**Protein changes in human HFFF-TERT fibroblasts 12 h after vaccinia virus infection (1 to 218 of 437)**

Human foreskin fibroblasts immortalized with telomerase were infected with vaccinia virus strain Western Reserve at a multiplicity of 5 for 12 hours and compared with mock-infected cells harvested at 18 hours. Late in infection the poxvirus produces large amounts of virion core, membrane and assembly proteins in cytoplasmic factories.

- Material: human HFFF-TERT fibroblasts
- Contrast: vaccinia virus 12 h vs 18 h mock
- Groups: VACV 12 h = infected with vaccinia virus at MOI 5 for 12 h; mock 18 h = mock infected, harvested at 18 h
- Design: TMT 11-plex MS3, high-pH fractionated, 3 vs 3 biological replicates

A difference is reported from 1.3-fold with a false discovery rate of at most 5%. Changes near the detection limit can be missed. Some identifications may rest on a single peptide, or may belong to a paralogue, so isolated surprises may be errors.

Of 8243 proteins compared, 172 were higher and 265 lower in “VACV 12 h” than in “mock 18 h”.

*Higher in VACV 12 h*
- OPG166 – Protein OPG166 | 52×, 3/3 agree, q=0.0003
- OPG088 – Glutaredoxin-2 | 52×, 3/3 agree, q=0.0004
- OPG050 – Protein OPG050 | 43×, 3/3 agree, q=0.004
- OPG192 – Protein OPG192 | 42×, 3/3 agree, q=0.0003
- OPG072 – Probable FAD-linked sulfhydryl oxidase OPG072 | 38×, 3/3 agree, q=0.005
- OPG147 – Virion membrane protein OPG147 | 36×, 3/3 agree, q=0.004
- OPG106 – Dual specificity protein phosphatase OPG106 | 36×, 3/3 agree, q=0.0009
- VACWR034 – Protein K3 | 35×, 3/3 agree, q=0.0004
- OPG112 – Late protein OPG112 | 32×, 3/3 agree, q=0.003
- OPG201 – Interleukin-1-binding protein | 31×, 3/3 agree, q=0.002
- VACWR085 – Assembly protein G7 | 30×, 3/3 agree, q=0.0003
- OPG146 – Protein OPG146 | 30×, 3/3 agree, q=0.001
- OPG114 – Core protein OPG114 | 29×, 3/3 agree, q=0.001
- OPG098 – Core protein VP8 | 28×, 3/3 agree, q=0.003
- OPG087 – Late transcription elongation factor OPG087 | 27×, 3/3 agree, q=0.004
- OPG077 – Telomere-binding protein OPG077 | 27×, 3/3 agree, q=0.0002
- OPG142 – Core protein OPG142 | 27×, 3/3 agree, q=0.03
- OPG053 – Entry-fusion complex associated protein OPG083 | 26×, 3/3 agree, q=0.007
- OPG139 – Virion membrane protein OPG139 | 26×, 3/3 agree, q=0.003
- OPG188 – Poxin | 26×, 3/3 agree, q=0.004
- OPG084 – RNA helicase NPH-II | 26×, 3/3 agree, q=0.004
- VACWR163 – Semaphorin-like protein A39 | 25×, 3/3 agree, q=0.0004
- OPG097 – Protein OPG097 | 25×, 3/3 agree, q=0.001
- OPG125 – Scaffold protein OPG125 | 25×, 3/3 agree, q=0.003
- OPG062 – Phosphoprotein OPG062 | 25×, 3/3 agree, q=0.002
- OPG162 – Protein OPG162 | 24×, 3/3 agree, q=0.001
- OPG108 – Envelope protein OPG108 | 24×, 3/3 agree, q=0.002
- OPG126 – Viral late gene transcription factor 2 | 24×, 3/3 agree, q=5e-05
- OPG073 – Core protein OPG073 | 24×, 3/3 agree, q=0.02
- OPG136 – Major core protein OPG136 precursor | 23×, 3/3 agree, q=0.0003
- VACWR020 – Protein C8 | 23×, 3/3 agree, q=0.003
- VACWR198 – Protein B17 | 23×, 3/3 agree, q=0.0003
- OPG130 – 39kDa core protein OPG130 | 22×, 3/3 agree, q=0.004
- OPG135 – Virion membrane protein OPG135 | 22×, 3/3 agree, q=0.006
- OPG022 – Interleukin-18-binding protein | 22×, 3/3 agree, q=0.002
- OPG102 – Cap-specific mRNA (nucleoside-2'-O-)-methyltransferase | 22×, 3/3 agree, q=0.005
- OPG155 – Envelope protein OPG155 | 22×, 3/3 agree, q=0.004
- OPG054 – Serine/threonine-protein kinase 2 | 21×, 3/3 agree, q=0.01
- OPG040 – Superinfection exclusion protein | 21×, 3/3 agree, q=0.008
- OPG144 – Virion membrane protein OPG144 precursor | 21×, 3/3 agree, q=0.0006
- VACWR148 – A-type inclusion protein A25 | 21×, 3/3 agree, q=0.003
- OPG190 – Protein OPG190 | 21×, 3/3 agree, q=0.002
- OPG057 – Envelope phospholipase OPG057 | 21×, 3/3 agree, q=0.0003
- OPG064 – Protein OPG064 | 20×, 3/3 agree, q=0.002
- OPG154 – Protein OPG154 | 20×, 3/3 agree, q=0.003
- OPG199 – Serine proteinase inhibitor 2 | 20×, 3/3 agree, q=0.0008
- OPG109 – RNA polymerase-associated transcription-specificity factor RAP94 | 20×, 3/3 agree, q=0.001
- OPG129 – Major core protein OPG129 | 20×, 3/3 agree, q=0.002
- VACWR175 – Protein A49R | 20×, 3/3 agree, q=0.04
- OPG093 – Late transcription factor 1 | 20×, 3/3 agree, q=0.0009
- OPG099 – Entry-fusion complex associated protein OPG095 | 20×, 3/3 agree, q=0.007
- OPG100 – Virion assembly protein OPG100 | 19×, 3/3 agree, q=0.008
- VACWR025 – Complement control protein C3 | 19×, 3/3 agree, q=0.002
- OPG044 – Protein K7 | 19×, 3/3 agree, q=0.01
- OPG185 – Protein OPG185 | 19×, 3/3 agree, q=0.005
- OPG173 – Protein OPG173 | 19×, 3/3 agree, q=0.003
- OPG133 – Early transcription factor 82 kDa subunit | 19×, 3/3 agree, q=0.003
- OPG161 – Protein OPG161 | 19×, 3/3 agree, q=0.004
- OPG035 – Protein OPG035 | 19×, 3/3 agree, q=0.0005
- OPG132 – Virion morphogenesis protein OPG132 | 19×, 3/3 agree, q=0.0008
- OPG138 – 25 kDa core protein OPG138 | 19×, 3/3 agree, q=0.0007
- OPG002 – Truncated CrmB protein | 18×, 3/3 agree, q=0.02
- OPG085 – Metalloendopeptidase OPG085 | 18×, 3/3 agree, q=0.002
- OPG075 – Glutaredoxin-1 | 18×, 3/3 agree, q=0.002
- OPG049 – Protein OPG049 | 18×, 3/3 agree, q=0.003
- OPG083 – Core protease OPG083 | 17×, 3/3 agree, q=0.01
- OPG110 – Late transcription elongation factor OPG110 | 17×, 3/3 agree, q=0.003
- OPG175 – Cu-Zn superoxide dismutase-like protein OPG175 | 17×, 3/3 agree, q=0.002
- OPG105 – DNA-directed RNA polymerase 147 kDa polypeptide | 17×, 3/3 agree, q=0.004
- OPG30 – Protein OPG030 | 17×, 3/3 agree, q=0.01
- OPG066 – DNA-directed RNA polymerase 30 kDa polypeptide | 16×, 3/3 agree, q=0.0003
- OPG159 – Protein OPG159 | 16×, 3/3 agree, q=0.008
- OPG137 – Protein OPG137 | 16×, 3/3 agree, q=0.02
- OPG124 – mRNA-capping enzyme regulatory subunit OPG124 | 16×, 3/3 agree, q=0.0003
- OPG080 – Ribonucleoside-diphosphate reductase large subunit | 16×, 3/3 agree, q=0.0009
- OPG123 – Nucleoside triphosphatase I | 16×, 3/3 agree, q=0.002
- OPG131 – DNA-directed RNA polymerase 19 kDa subunit | 15×, 3/3 agree, q=0.0003
- OPG128 – Protein OPG128 | 15×, 3/3 agree, q=0.005
- OPG069 – Protein OPG069 | 15×, 3/3 agree, q=0.003
- OPG171 – Profilin | 15×, 3/3 agree, q=0.003
- OPG198 – Pseudokinase OPG198 | 15×, 3/3 agree, q=0.006
- OPG157 – Protein OPG157 | 15×, 2/2 agree, q=0.01
- OPG151 – DNA-directed RNA polymerase 133 kDa polypeptide | 15×, 3/3 agree, q=0.0003
- VACWR010 – Protein C10 | 15×, 3/3 agree, q=0.004
- OPG145 – Transcript termination protein OPG145 | 15×, 3/3 agree, q=0.004
- OPG070 – Protein OPG070 | 15×, 3/3 agree, q=0.007
- OPG164 – Protein OPG164 | 14×, 3/3 agree, q=0.007
- OPG118 – Early transcription factor 70 kDa subunit | 14×, 3/3 agree, q=0.004
- OPG034 – Protein OPG034 | 14×, 3/3 agree, q=0.0003
- OPG156 – DNA-directed RNA polymerase 35 kDa subunit | 14×, 3/3 agree, q=0.0008
- OPG046 – Deoxyuridine 5'-triphosphate nucleotidohydrolase | 14×, 3/3 agree, q=0.03
- OPG113 – mRNA-capping enzyme catalytic subunit | 14×, 3/3 agree, q=0.001
- OPG094 – Entry-fusion complex protein OPG094 | 14×, 3/3 agree, q=0.004
- OPG191 – Protein OPG191 | 14×, 3/3 agree, q=0.02
- OPG089 – Putative nuclease OPG089 | 14×, 3/3 agree, q=0.002
- OPG090 – DNA-directed RNA polymerase 7 kDa subunit | 13×, 3/3 agree, q=0.003
- OPG127 – Viral late gene transcription factor 3 | 13×, 3/3 agree, q=0.01
- OPG209 – Protein OPG209 | 13×, 2/2 agree, q=0.01
- OPG150 – Intermediate transcription factor 3 large subunit | 13×, 3/3 agree, q=0.0003
- OPG052 – Protein OPG052 | 13×, 3/3 agree, q=0.003
- OPG148 – DNA polymerase processivity factor component OPG148 | 13×, 3/3 agree, q=0.04
- OPG065 – RNA-binding protein OPG065 | 13×, 3/3 agree, q=0.001
- OPG082 – Telomere-binding protein OPG082 | 13×, 3/3 agree, q=0.009
- OPG103 – DNA-directed RNA polymerase 22 kDa subunit | 13×, 3/3 agree, q=0.02
- OPG117 – Uncoating factor OPG117 | 12×, 3/3 agree, q=0.003
- OPG051 – Protein OPG051 | 12×, 3/3 agree, q=0.0003
- OPG027 – Interferon antagonist OPG027 | 12×, 3/3 agree, q=0.0003
- OPG063 – Poly(A) polymerase catalytic subunit | 12×, 3/3 agree, q=0.005
- OPG187 – B1 kinase | 12×, 3/3 agree, q=0.003

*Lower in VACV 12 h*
- IFIT5 – Interferon-induced protein with tetratricopeptide repeats 5 | 5.6×, 3/3 agree, q=0.008
- CST3 – Cystatin-C | 5.2×, 2/2 agree, q=0.003
- FBXO22 – F-box only protein 22 | 5.1×, 3/3 agree, q=0.001
- CITED2 – Cbp/p300-interacting transactivator 2 | 4.9×, 2/2 agree, q=0.005
- TWIST2 – Twist-related protein 2 | 4.5×, 3/3 agree, q=0.0009
- HMGCR – 3-hydroxy-3-methylglutaryl-coenzyme A reductase | 4.4×, 3/3 agree, q=0.003
- COL1A1 – Collagen alpha-1(I) chain | 4.3×, 3/3 agree, q=0.005
- FRMD6 – FERM domain-containing protein 6 | 4.2×, 3/3 agree, q=0.0003
- CREB3L2 – Cyclic AMP-responsive element-binding protein 3-like protein 2 | 4.2×, 3/3 agree, q=0.004
- ZFAND3 – AN1-type zinc finger protein 3 | 3.9×, 3/3 agree, q=0.006
- EPB41L5 – Band 4.1-like protein 5 | 3.8×, 3/3 agree, q=0.01
- SCAND1 – SCAN domain-containing protein 1 | 3.5×, 3/3 agree, q=0.006
- TMEM59 – Transmembrane protein 59 | 3.5×, 3/3 agree, q=0.005
- PPDPF – Pancreatic progenitor cell differentiation and proliferation factor | 3.4×, 3/3 agree, q=0.01
- SCD – Stearoyl-CoA desaturase | 3.3×, 3/3 agree, q=0.01
- TP53 – Cellular tumor antigen p53 | 3.3×, 3/3 agree, q=0.003
- COL1A2 – Collagen alpha-2(I) chain | 3.3×, 3/3 agree, q=0.007
- SPARC – SPARC | 3.2×, 3/3 agree, q=0.004
- CREB3L1 – Cyclic AMP-responsive element-binding protein 3-like protein 1 | 3.1×, 3/3 agree, q=0.02
- IFIT2 – Interferon-induced protein with tetratricopeptide repeats 2 | 3.1×, 3/3 agree, q=0.04
- CDC25B – M-phase inducer phosphatase 2 | 3.1×, 3/3 agree, q=0.04
- TERT – Telomerase reverse transcriptase | 3.1×, 3/3 agree, q=0.03
- TIMP1 – Metalloproteinase inhibitor 1 | 3.1×, 3/3 agree, q=0.02
- IGFBP4 – Insulin-like growth factor-binding protein 4 | 3×, 3/3 agree, q=0.008
- ZNF703 – Zinc finger protein 703 | 2.9×, 3/3 agree, q=0.02
- GPC1 – Glypican-1 | 2.8×, 3/3 agree, q=0.009
- CDKN1A – Cyclin-dependent kinase inhibitor 1 | 2.7×, 3/3 agree, q=0.01
- IFFO2 – Intermediate filament family orphan 2 | 2.7×, 3/3 agree, q=0.04
- HDAC5 – Histone deacetylase 5 | 2.7×, 3/3 agree, q=0.01
- COL3A1 – Collagen alpha-1(III) chain | 2.7×, 3/3 agree, q=0.009
- MAP4K2 – Mitogen-activated protein kinase kinase kinase kinase 2 | 2.7×, 3/3 agree, q=0.01
- IFIT1 – Antiviral innate immune response effector IFIT1 | 2.6×, 3/3 agree, q=0.01
- APP – Amyloid-beta precursor protein | 2.6×, 3/3 agree, q=0.007
- DAZAP2 – DAZ-associated protein 2 | 2.6×, 3/3 agree, q=0.005
- CYBA – Cytochrome b-245 light chain | 2.6×, 2/2 agree, q=0.03
- LUM – Lumican | 2.6×, 3/3 agree, q=0.02
- IFFO1 – Non-homologous end joining factor IFFO1 | 2.5×, 3/3 agree, q=0.03
- TNRC18 – Trinucleotide repeat-containing gene 18 protein | 2.5×, 3/3 agree, q=0.004
- ITM2C – Integral membrane protein 2C | 2.5×, 3/3 agree, q=0.05
- COL5A3 – Collagen alpha-3(V) chain | 2.5×, 3/3 agree, q=0.04
- MXRA8 – Matrix remodeling-associated protein 8 | 2.4×, 3/3 agree, q=0.001
- RARA – Retinoic acid receptor alpha | 2.4×, 2/2 agree, q=0.03
- CKS2 – Cyclin-dependent kinases regulatory subunit 2 | 2.4×, 2/2 agree, q=0.05
- COL5A2 – Collagen alpha-2(V) chain | 2.4×, 3/3 agree, q=0.008
- AHR – Aryl hydrocarbon receptor | 2.4×, 3/3 agree, q=0.008
- MASP1 – Mannan-binding lectin serine protease 1 | 2.4×, 3/3 agree, q=0.008
- GINM1 – Glycoprotein integral membrane protein 1 | 2.4×, 3/3 agree, q=0.006
- PCDHB8 – Protocadherin beta-8 | 2.3×, 2/2 agree, q=0.04
- XPA – DNA repair protein complementing XP-A cells | 2.3×, 3/3 agree, q=0.007
- OLFML3 – Olfactomedin-like protein 3 | 2.3×, 3/3 agree, q=0.008
- EPHA4 – Ephrin type-A receptor 4 | 2.3×, 3/3 agree, q=0.02
- CXXC5 – CXXC-type zinc finger protein 5 | 2.3×, 3/3 agree, q=0.01
- TCHP – Trichoplein keratin filament-binding protein | 2.3×, 3/3 agree, q=0.02
- MAGED1 – Melanoma-associated antigen D1 | 2.2×, 3/3 agree, q=0.002
- FSTL1 – Follistatin-related protein 1 | 2.2×, 3/3 agree, q=0.002
- ZER1 – Protein zer-1 homolog | 2.2×, 3/3 agree, q=0.004
- SEMA5A – Semaphorin-5A | 2.2×, 3/3 agree, q=0.02
- DCN – Decorin | 2.2×, 3/3 agree, q=0.008
- IGFBP7 – Insulin-like growth factor-binding protein 7 | 2.2×, 3/3 agree, q=0.009
- SDC4 – Syndecan-4 | 2.2×, 3/3 agree, q=0.003
- GAS1 – Growth arrest-specific protein 1 | 2.2×, 3/3 agree, q=0.002
- CLSTN1 – Calsyntenin-1 | 2.2×, 2/2 agree, q=0.02
- LRRC17 – Leucine-rich repeat-containing protein 17 | 2.1×, 3/3 agree, q=0.02
- SCRIB – Protein scribble homolog | 2.1×, 3/3 agree, q=0.01
- ITM2B – Integral membrane protein 2B | 2.1×, 3/3 agree, q=0.01
- IGFBP6 – Insulin-like growth factor-binding protein 6 | 2.1×, 3/3 agree, q=0.008
- COL6A2 – Collagen alpha-2(VI) chain | 2.1×, 3/3 agree, q=0.003
- TNFRSF1A – Tumor necrosis factor receptor superfamily member 1A | 2.1×, 3/3 agree, q=0.03
- TCF4 – Transcription factor 4 | 2.1×, 3/3 agree, q=0.01
- CDC42EP3 – Cdc42 effector protein 3 | 2.1×, 3/3 agree, q=0.007
- EFEMP1 – EGF-containing fibulin-like extracellular matrix protein 1 | 2.1×, 3/3 agree, q=0.02
- HERPUD1 – Homocysteine-responsive endoplasmic reticulum-resident ubiquitin-like domain member 1 protein | 2×, 3/3 agree, q=0.02
- RASA2 – Ras GTPase-activating protein 2 | 2×, 3/3 agree, q=0.007
- TRIM5 – Tripartite motif-containing protein 5 | 2×, 3/3 agree, q=0.007
- ZNF503 – Zinc finger protein 503 | 2×, 2/2 agree, q=0.03
- HDAC4 – Histone deacetylase 4 | 2×, 3/3 agree, q=0.01
- TSC22D3 – TSC22 domain family protein 3 | 2×, 3/3 agree, q=0.04
- TMEM131L – Transmembrane protein 131-like | 2×, 3/3 agree, q=0.02
- TRIM13 – E3 ubiquitin-protein ligase TRIM13 | 2×, 2/2 agree, q=0.04
- PHLDA3 – Pleckstrin homology-like domain family A member 3 | 2×, 3/3 agree, q=0.03
- CALCOCO2 – Calcium-binding and coiled-coil domain-containing protein 2 | 2×, 3/3 agree, q=0.01
- EPHB2 – Ephrin type-B receptor 2 | 2×, 3/3 agree, q=0.02
- TCEAL7 – Transcription elongation factor A protein-like 7 | 2×, 3/3 agree, q=0.05
- SQLE – Squalene monooxygenase | 1.9×, 3/3 agree, q=0.04
- APLP2 – Amyloid beta precursor like protein 2 | 1.9×, 3/3 agree, q=0.03
- NR3C1 – Glucocorticoid receptor | 1.9×, 3/3 agree, q=0.003
- EPHB4 – Ephrin type-B receptor 4 | 1.9×, 3/3 agree, q=0.01
- TSEN34 – tRNA-splicing endonuclease subunit Sen34 | 1.9×, 3/3 agree, q=0.02
- CKS1B – Cyclin-dependent kinases regulatory subunit 1 | 1.9×, 3/3 agree, q=0.01
- LAPTM4A – Lysosomal-associated transmembrane protein 4A | 1.9×, 3/3 agree, q=0.05
- CHCHD2 – Coiled-coil-helix-coiled-coil-helix domain-containing protein 2 | 1.9×, 3/3 agree, q=0.006
- YY1AP1 – YY1-associated protein 1 | 1.9×, 3/3 agree, q=0.04
- PRRX1 – Paired mesoderm homeobox protein 1 | 1.9×, 3/3 agree, q=0.007
- SOX6 – Transcription factor SOX-6 | 1.9×, 3/3 agree, q=0.01
- STC2 – Stanniocalcin-2 | 1.9×, 3/3 agree, q=0.02
- FBLN1 – Fibulin-1 | 1.9×, 3/3 agree, q=0.008
- ZNFX1 – NFX1-type zinc finger-containing protein 1 | 1.9×, 3/3 agree, q=0.007
- LONP2 – Lon protease homolog 2, peroxisomal | 1.9×, 3/3 agree, q=0.004
- FGFR1 – Fibroblast growth factor receptor 1 | 1.9×, 3/3 agree, q=0.04
- ADAMTS5 – A disintegrin and metalloproteinase with thrombospondin motifs 5 | 1.9×, 2/2 agree, q=0.04
- MLF2 – Myeloid leukemia factor 2 | 1.8×, 2/2 agree, q=0.05
- THBS2 – Thrombospondin-2 | 1.8×, 3/3 agree, q=0.003
- PCDHGB5 – Protocadherin gamma-B5 | 1.8×, 3/3 agree, q=0.03
- COL5A1 – Collagen alpha-1(V) chain | 1.8×, 3/3 agree, q=0.04
- ECM1 – Extracellular matrix protein 1 | 1.8×, 3/3 agree, q=0.03
- COL11A1 – Collagen alpha-1(XI) chain | 1.8×, 3/3 agree, q=0.02
- RTF2 – Replication termination factor 2 | 1.8×, 3/3 agree, q=0.007
- TXNIP – Thioredoxin-interacting protein | 1.8×, 3/3 agree, q=0.008
- IFIT3 – Interferon-induced protein with tetratricopeptide repeats 3 | 1.8×, 3/3 agree, q=0.02

Viral core, membrane, scaffold and entry-fusion proteins are among the strongest increases, reflecting virion assembly. Host proteins that fall include secreted and matrix proteins (collagen I, SPARC, TIMP1, decorin, cystatin-C), IFITs, HDAC5, p53 and p21, and the lipid-synthesis enzymes HMGCR and stearoyl-CoA desaturase.